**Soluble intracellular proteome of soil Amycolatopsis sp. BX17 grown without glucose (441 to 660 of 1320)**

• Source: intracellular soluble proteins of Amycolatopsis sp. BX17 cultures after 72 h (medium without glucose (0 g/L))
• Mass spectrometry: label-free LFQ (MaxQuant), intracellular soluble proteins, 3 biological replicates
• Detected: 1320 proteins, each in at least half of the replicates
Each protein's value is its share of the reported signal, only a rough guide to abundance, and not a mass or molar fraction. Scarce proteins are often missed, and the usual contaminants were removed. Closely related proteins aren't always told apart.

| rank | symbol | protein name | share (%) | found in |
| --- | --- | --- | --- | --- |
| 441 | C791_0019 | Uncharacterized protein | 0.029 | 3/3 |
| 442 | C791_6100 | NADH-ubiquinone oxidoreductase chain L | 0.028 | 3/3 |
| 443 | C791_2495 | Nitroreductase family deazaflavin-dependent oxidoreductase | 0.028 | 3/3 |
| 444 | C791_6693 | Prolyl endopeptidase | 0.028 | 3/3 |
| 445 | C791_8402 | Putative secreted protein | 0.028 | 3/3 |
| 446 | egtD | Histidine N-alpha-methyltransferase | 0.028 | 3/3 |
| 447 | C791_7302 | Putative cytochrome P450 hydroxylase | 0.028 | 3/3 |
| 448 | C791_7324 | Succinate dehydrogenase hydrophobic membrane anchor protein | 0.028 | 3/3 |
| 449 | C791_0376 | Putative ATP-binding protein | 0.028 | 3/3 |
| 450 | C791_7278 | Purine nucleoside phosphorylase | 0.028 | 3/3 |
| 451 | C791_0719 | Phenylacetate-CoA oxygenase, PaaI subunit | 0.027 | 3/3 |
| 452 | C791_5112 | YbjN domain-containing protein | 0.027 | 3/3 |
| 453 | C791_3098 | 3-oxoacyl-[acyl-carrier protein] reductase | 0.027 | 3/3 |
| 454 | C791_6655 | Long-chain-fatty-acid--CoA ligase | 0.027 | 3/3 |
| 455 | nuoH | NADH-quinone oxidoreductase subunit H | 0.027 | 3/3 |
| 456 | C791_0010 | Ferritin | 0.027 | 3/3 |
| 457 | C791_6069 | RD1 region associated protein | 0.027 | 3/3 |
| 458 | purM | Phosphoribosylformylglycinamidine cyclo-ligase | 0.026 | 3/3 |
| 459 | C791_7589 | Adenylosuccinate lyase | 0.026 | 3/3 |
| 460 | C791_6186 | MaoC family protein | 0.026 | 3/3 |
| 461 | C791_6631 | DUF3710 domain-containing protein | 0.026 | 3/3 |
| 462 | C791_5752 | Threonine dehydratase, catabolic | 0.026 | 3/3 |
| 463 | C791_2434 | 3-oxoacyl-[acyl-carrier protein] reductase | 0.026 | 3/3 |
| 464 | crgA | Cell division protein CrgA | 0.026 | 3/3 |
| 465 | C791_7569 | Glycerophosphoryl diester phosphodiesterase | 0.026 | 3/3 |
| 466 | C791_5602 | Kynureninase | 0.025 | 3/3 |
| 467 | C791_8219 | Universal stress protein UspA | 0.025 | 3/3 |
| 468 | C791_8404 | Putative peptidase | 0.025 | 3/3 |
| 469 | C791_1813 | Allantoinase | 0.025 | 3/3 |
| 470 | C791_1497 | Integral membrane protein MviN | 0.025 | 3/3 |
| 471 | glmS | Glutamine--fructose-6-phosphate aminotransferase [isomerizing] | 0.025 | 3/3 |
| 472 | purD | Phosphoribosylamine--glycine ligase | 0.025 | 3/3 |
| 473 | C791_5582 | Proline iminopeptidase | 0.025 | 3/3 |
| 474 | C791_2553 | N-acetylglucosamine-6-phosphate deacetylase | 0.025 | 3/3 |
| 475 | C791_7629 | Putative DNA-binding protein | 0.025 | 3/3 |
| 476 | C791_3764 | Threonine synthase | 0.025 | 3/3 |
| 477 | C791_7604 | Aldehyde dehydrogenase | 0.025 | 3/3 |
| 478 | mshC | L-cysteine:1D-myo-inositol 2-amino-2-deoxy-alpha-D-glucopyranoside ligase | 0.025 | 3/3 |
| 479 | trpE | Anthranilate synthase component 1 | 0.025 | 3/3 |
| 480 | C791_2567 | Urea carboxylase-related ABC transporter | 0.025 | 3/3 |
| 481 | C791_0384 | Transcriptional regulator, TetR family | 0.025 | 3/3 |
| 482 | C791_5384 | Serine/threonine phosphatase PPP | 0.025 | 3/3 |
| 483 | gcvP | Glycine dehydrogenase (decarboxylating) | 0.024 | 3/3 |
| 484 | C791_0788 | Inositol-1-phosphate synthase | 0.024 | 3/3 |
| 485 | C791_7316 | PA containing protein | 0.024 | 3/3 |
| 486 | C791_1024 | Pseudouridine synthase | 0.024 | 3/3 |
| 487 | C791_3933 | Signal transduction histidine kinase | 0.024 | 3/3 |
| 488 | prfA | Peptide chain release factor 1 | 0.024 | 3/3 |
| 489 | C791_3780 | Methylglutaconyl-CoA hydratase | 0.024 | 3/3 |
| 490 | psd | Phosphatidylserine decarboxylase proenzyme | 0.024 | 3/3 |
| 491 | C791_5919 | Putative translation initiation inhibitor, yjgF family | 0.024 | 3/3 |
| 492 | C791_5601 | Leucine dehydrogenase | 0.024 | 3/3 |
| 493 | C791_8489 | Peptidase M20D, amidohydrolase | 0.024 | 3/3 |
| 494 | C791_0103 | Oxidoreductase, FAD-binding protein | 0.023 | 3/3 |
| 495 | trpC | Indole-3-glycerol phosphate synthase | 0.023 | 3/3 |
| 496 | pheT | Phenylalanine--tRNA ligase beta subunit | 0.023 | 3/3 |
| 497 | C791_3604 | Uncharacterized protein | 0.023 | 3/3 |
| 498 | C791_6979 | Nucleotide-binding protein C791_6979 | 0.023 | 3/3 |
| 499 | C791_4784 | Putative transcriptional regulator of N-Acetylglucosamine utilization, GntR family | 0.023 | 3/3 |
| 500 | C791_2254 | Two-component response regulator | 0.023 | 3/3 |
| 501 | C791_5481 | 2-hydroxyhepta-2,4-diene-1,7-dioate isomerase | 0.022 | 3/3 |
| 502 | ribBA | Riboflavin biosynthesis protein RibBA | 0.022 | 3/3 |
| 503 | C791_5338 | Uncharacterized protein | 0.022 | 3/3 |
| 504 | C791_0102 | 3-oxoacyl-[acyl-carrier protein] reductase protein | 0.022 | 3/3 |
| 505 | C791_7520 | Excinuclease ABC subunit A like protein | 0.022 | 3/3 |
| 506 | C791_7045 | Ribosomal-protein-S5p-alanine acetyltransferase | 0.022 | 3/3 |
| 507 | C791_5544 | Carnitine O-palmitoyltransferase II | 0.022 | 3/3 |
| 508 | C791_6723 | ABC-type amino acid transport system, permease component | 0.022 | 3/3 |
| 509 | polA | DNA polymerase I | 0.022 | 3/3 |
| 510 | folD | Bifunctional protein FolD | 0.022 | 3/3 |
| 511 | C791_6901 | GGDEF domain-containing protein | 0.022 | 3/3 |
| 512 | C791_1366 | Uncharacterized protein | 0.022 | 3/3 |
| 513 | C791_8167 | 3-oxoacyl-[acyl-carrier protein] reductase | 0.021 | 3/3 |
| 514 | C791_5264 | Transcriptional regulator, AraC family | 0.021 | 2/3 |
| 515 | C791_3491 | Inosose isomerase | 0.021 | 3/3 |
| 516 | C791_6064 | Putative phosphatase | 0.021 | 3/3 |
| 517 | C791_6046 | Phosphoserine phosphatase | 0.021 | 3/3 |
| 518 | C791_6497 | Putative iron binding protein | 0.021 | 3/3 |
| 519 | C791_0726 | CobN component of cobalt chelatase involved in B12 biosynthesis | 0.021 | 3/3 |
| 520 | C791_1427 | ESX secretion-associated protein EspG | 0.021 | 3/3 |
| 521 | C791_2091 | Methylsuccinyl-CoA dehydrogenase | 0.021 | 3/3 |
| 522 | C791_7651 | Sulfurtransferase | 0.021 | 3/3 |
| 523 | C791_2980 | Uncharacterized protein | 0.021 | 3/3 |
| 524 | C791_3121 | Succinate-semialdehyde dehydrogenase | 0.021 | 3/3 |
| 525 | dnaJ | Chaperone protein DnaJ | 0.021 | 3/3 |
| 526 | C791_2302 | Putative methyltransferase | 0.021 | 3/3 |
| 527 | C791_2570 | Histidine kinase | 0.021 | 3/3 |
| 528 | C791_0375 | Ferritin-like domain-containing protein | 0.02 | 3/3 |
| 529 | C791_3143 | 3-ketoacyl-CoA thiolase | 0.02 | 3/3 |
| 530 | C791_3142 | Enoyl-CoA hydratase | 0.02 | 3/3 |
| 531 | C791_0768 | Phosphate starvation-inducible protein PhoH | 0.02 | 3/3 |
| 532 | C791_8353 | Sialic acid utilization regulator, RpiR family | 0.02 | 3/3 |
| 533 | C791_1623 | Proteinase | 0.02 | 3/3 |
| 534 | C791_0057 | Seryl-tRNA synthetase | 0.02 | 3/3 |
| 535 | C791_5737 | Endoribonuclease L-psp family protein | 0.02 | 3/3 |
| 536 | argG | Argininosuccinate synthase | 0.02 | 3/3 |
| 537 | C791_3648 | Disulfide bond formation protein DsbA | 0.02 | 3/3 |
| 538 | C791_3168 | ABC transporter | 0.019 | 3/3 |
| 539 | fabH | 3-oxoacyl-[acyl-carrier-protein] synthase 3 | 0.019 | 3/3 |
| 540 | C791_6527 | TIGR00266 family protein | 0.019 | 3/3 |
| 541 | der | GTPase Der | 0.019 | 3/3 |
| 542 | C791_7147 | Alpha,alpha-trehalose-phosphate synthase | 0.019 | 3/3 |
| 543 | ispG | 4-hydroxy-3-methylbut-2-en-1-yl diphosphate synthase (flavodoxin) | 0.019 | 3/3 |
| 544 | hpf | Ribosome hibernation promoting factor | 0.019 | 3/3 |
| 545 | C791_5448 | Amino acid-binding protein | 0.019 | 3/3 |
| 546 | C791_5825 | 3-hydroxyisobutyryl-CoA hydrolase | 0.019 | 3/3 |
| 547 | purQ | Phosphoribosylformylglycinamidine synthase subunit PurQ | 0.019 | 3/3 |
| 548 | C791_5381 | Peptidyl-prolyl cis-trans isomerase | 0.019 | 3/3 |
| 549 | glmU | Bifunctional protein GlmU | 0.019 | 3/3 |
| 550 | C791_2583 | Citrate synthase (Si) | 0.019 | 3/3 |
| 551 | C791_2571 | Dynein regulation protein LC7 | 0.019 | 3/3 |
| 552 | C791_7159 | Putative oxidoreductase | 0.018 | 3/3 |
| 553 | C791_1309 | Aldehyde dehydrogenase | 0.018 | 3/3 |
| 554 | kynA | Tryptophan 2,3-dioxygenase | 0.018 | 3/3 |
| 555 | C791_4721 | Pyruvate carboxylase | 0.018 | 3/3 |
| 556 | C791_8375 | Di-/tripeptide transporter | 0.018 | 3/3 |
| 557 | C791_7544 | Putative oxidoreductase | 0.018 | 3/3 |
| 558 | C791_7121 | Nuclease | 0.018 | 3/3 |
| 559 | C791_2651 | Putative NagD-like phosphatase | 0.018 | 3/3 |
| 560 | C791_6843 | L-lactate dehydrogenase | 0.018 | 3/3 |
| 561 | C791_6495 | Putative Adenosine kinase | 0.018 | 3/3 |
| 562 | C791_8222 | Gamma-glutamyl phosphate reductase | 0.018 | 3/3 |
| 563 | C791_6685 | UDP-glucose 4-epimerase | 0.018 | 3/3 |
| 564 | aroC | Chorismate synthase | 0.018 | 3/3 |
| 565 | C791_7160 | Putative hydrolase | 0.018 | 3/3 |
| 566 | trpS | Tryptophan--tRNA ligase | 0.018 | 3/3 |
| 567 | C791_1668 | Putative SimX4-like protein | 0.018 | 3/3 |
| 568 | C791_3776 | Alcohol dehydrogenase | 0.018 | 3/3 |
| 569 | C791_3676 | Amidohydrolase | 0.018 | 3/3 |
| 570 | C791_6481 | Cytochrome bc1 complex cytochrome c subunit | 0.018 | 3/3 |
| 571 | C791_3741 | ABC transporter | 0.017 | 3/3 |
| 572 | C791_0204 | S-adenosyl methyltransferase | 0.017 | 3/3 |
| 573 | C791_1487 | TNT domain-containing protein | 0.017 | 3/3 |
| 574 | C791_4643 | Hydrolase | 0.017 | 3/3 |
| 575 | C791_2950 | DUF2252 domain-containing protein | 0.017 | 3/3 |
| 576 | C791_5126 | 4-hydroxyphenylacetate 3-monooxygenase | 0.017 | 3/3 |
| 577 | uvrA | UvrABC system protein A | 0.017 | 3/3 |
| 578 | nadA | Quinolinate synthase A | 0.017 | 3/3 |
| 579 | C791_0093 | UDP-galactopyranose mutase | 0.017 | 3/3 |
| 580 | C791_1946 | Antitoxin | 0.017 | 3/3 |
| 581 | C791_5465 | Acetolactate synthase | 0.017 | 3/3 |
| 582 | C791_8346 | Alpha/beta hydrolase | 0.017 | 3/3 |
| 583 | C791_6589 | RNA polymerase sigma factor | 0.017 | 3/3 |
| 584 | hflX | GTPase HflX | 0.017 | 3/3 |
| 585 | C791_0255 | Pyruvate oxidase | 0.017 | 3/3 |
| 586 | hisA | 1-(5-phosphoribosyl)-5-[(5-phosphoribosylamino)methylideneamino] imidazole-4-carboxamide isomerase | 0.017 | 3/3 |
| 587 | C791_2871 | Trk system potassium uptake protein TrkA | 0.016 | 3/3 |
| 588 | C791_2516 | Histone acetyltransferase HPA2 | 0.016 | 3/3 |
| 589 | C791_6628 | dUTPase | 0.016 | 3/3 |
| 590 | lysS | Lysine--tRNA ligase | 0.016 | 3/3 |
| 591 | C791_0024 | Cytochrome d ubiquinol oxidase subunit I | 0.016 | 3/3 |
| 592 | carA | Carbamoyl-phosphate synthase small chain | 0.016 | 3/3 |
| 593 | C791_0880 | Glycerate kinase | 0.016 | 3/3 |
| 594 | secF | Multifunctional fusion protein | 0.016 | 3/3 |
| 595 | C791_5275 | Amphi-Trp domain-containing protein | 0.016 | 3/3 |
| 596 | C791_1794 | UPF0109 protein C791_1794 | 0.016 | 3/3 |
| 597 | C791_2685 | DNA repair helicase | 0.016 | 3/3 |
| 598 | C791_0423 | Acetyl-coenzyme A carboxyl transferase alpha chain | 0.016 | 3/3 |
| 599 | C791_4387 | Pyrroline-5-carboxylate reductase | 0.016 | 3/3 |
| 600 | C791_1790 | Signal peptidase I | 0.016 | 3/3 |
| 601 | C791_3040 | Homoserine dehydrogenase | 0.016 | 3/3 |
| 602 | alc | Probable allantoicase | 0.016 | 3/3 |
| 603 | C791_2897 | 3-ketoacyl-CoA thiolase | 0.016 | 3/3 |
| 604 | C791_2555 | Aldose 1-epimerase | 0.016 | 3/3 |
| 605 | prs | Ribose-phosphate pyrophosphokinase | 0.016 | 3/3 |
| 606 | C791_1124 | RsbR, positive regulator of sigma-B | 0.016 | 3/3 |
| 607 | C791_3122 | 4-aminobutyrate transaminase | 0.016 | 3/3 |
| 608 | C791_2519 | Long-chain-fatty-acid--CoA ligase | 0.015 | 3/3 |
| 609 | C791_7378 | Transcriptional regulatory protein | 0.015 | 3/3 |
| 610 | purC | Phosphoribosylaminoimidazole-succinocarboxamide synthase | 0.015 | 3/3 |
| 611 | C791_2506 | Sialic acid transporter (Permease) NanT | 0.015 | 3/3 |
| 612 | C791_2768 | Putative regulatory protein | 0.015 | 3/3 |
| 613 | C791_2699 | HicB family protein | 0.015 | 3/3 |
| 614 | C791_2140 | N-succinyl-L,L-diaminopimelate desuccinylase | 0.015 | 3/3 |
| 615 | C791_6049 | Long-chain-fatty-acid--CoA ligase | 0.015 | 3/3 |
| 616 | C791_2919 | Peptide-methionine (R)-S-oxide reductase | 0.015 | 3/3 |
| 617 | C791_6134 | Myo-inositol 2-dehydrogenase | 0.015 | 3/3 |
| 618 | C791_6182 | GNAT family N-acetyltransferase | 0.015 | 3/3 |
| 619 | C791_2234 | DUF6973 domain-containing protein | 0.015 | 3/3 |
| 620 | C791_2363 | PpiC domain-containing protein | 0.015 | 3/3 |
| 621 | C791_6463 | DNA topoisomerase (ATP-hydrolyzing) | 0.015 | 3/3 |
| 622 | C791_5608 | Enoyl-CoA hydratase | 0.015 | 3/3 |
| 623 | orn | Oligoribonuclease | 0.015 | 3/3 |
| 624 | C791_1947 | Adenosine deaminase | 0.015 | 3/3 |
| 625 | C791_7947 | Organic hydroperoxide resistance protein | 0.014 | 3/3 |
| 626 | C791_2896 | Enoyl-CoA hydratase | 0.014 | 3/3 |
| 627 | murA | UDP-N-acetylglucosamine 1-carboxyvinyltransferase | 0.014 | 3/3 |
| 628 | C791_2276 | Type I antifreeze protein | 0.014 | 3/3 |
| 629 | C791_1096 | FAD/FMN-containing dehydrogenase | 0.014 | 3/3 |
| 630 | C791_0674 | Putative cytochrome P450 hydroxylase | 0.014 | 3/3 |
| 631 | C791_7852 | Glycosyl transferase | 0.014 | 3/3 |
| 632 | C791_2044 | Glutaryl-CoA dehydrogenase | 0.014 | 3/3 |
| 633 | C791_2573 | ATP-binding protein | 0.014 | 3/3 |
| 634 | mraZ | Transcriptional regulator MraZ | 0.014 | 3/3 |
| 635 | C791_6854 | Cysteine desulfurase | 0.014 | 3/3 |
| 636 | mca | Mycothiol S-conjugate amidase | 0.014 | 3/3 |
| 637 | C791_2432 | Amidase | 0.014 | 3/3 |
| 638 | C791_2505 | Transcriptional regulator, GntR family | 0.014 | 3/3 |
| 639 | C791_0045 | Prephenate dehydratase | 0.014 | 3/3 |
| 640 | C791_7490 | Serine protease inhibitor | 0.014 | 3/3 |
| 641 | hisS | Histidine--tRNA ligase | 0.014 | 3/3 |
| 642 | C791_7722 | Glucose-6-phosphate dehydrogenase | 0.013 | 3/3 |
| 643 | C791_0900 | Carbon monoxide dehydrogenase small chain | 0.013 | 3/3 |
| 644 | ppk | Polyphosphate kinase | 0.013 | 3/3 |
| 645 | C791_0884 | 3-ketoacyl-CoA thiolase | 0.013 | 3/3 |
| 646 | C791_2301 | UTP--glucose-1-phosphate uridylyltransferase | 0.013 | 3/3 |
| 647 | C791_8153 | Peptidase S9 prolyl oligopeptidase catalytic domain-containing protein | 0.013 | 3/3 |
| 648 | C791_7280 | Phosphomannomutase | 0.013 | 3/3 |
| 649 | atpE | ATP synthase subunit c | 0.013 | 3/3 |
| 650 | lgt | Phosphatidylglycerol--prolipoprotein diacylglyceryl transferase | 0.013 | 3/3 |
| 651 | C791_4783 | Glucosamine-6-phosphate deaminase | 0.013 | 3/3 |
| 652 | C791_6130 | Glycosyltransferase | 0.013 | 3/3 |
| 653 | C791_2674 | Histidine kinase | 0.013 | 3/3 |
| 654 | C791_1568 | DUF899 domain-containing protein | 0.013 | 3/3 |
| 655 | C791_0968 | Thioredoxin-like fold domain-containing protein | 0.013 | 3/3 |
| 656 | argS | Arginine--tRNA ligase | 0.013 | 3/3 |
| 657 | C791_1488 | Methyltransferase domain-containing protein | 0.013 | 3/3 |
| 658 | C791_8202 | Aldehyde dehydrogenase | 0.013 | 3/3 |
| 659 | C791_7729 | Putative ATP/GTP-binding protein | 0.013 | 3/3 |
| 660 | C791_1659 | Magnesium chelatase, subunit ChlI | 0.013 | 3/3 |